**Fignl1 – Fidgetin-like protein 1 in Rattus norvegicus**

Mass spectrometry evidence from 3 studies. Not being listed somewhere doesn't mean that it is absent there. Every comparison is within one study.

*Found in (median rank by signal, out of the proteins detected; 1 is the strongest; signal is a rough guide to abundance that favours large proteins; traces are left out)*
- heart primordium: rank 3400 of 7200 (1 study)
- cerebellum molecular layer: rank 2900 of 5100 (1 study)
- primitive heart tube: rank 4100 of 7100 (1 study)
- INS-1E cells: rank 6100 of 10000 (1 study)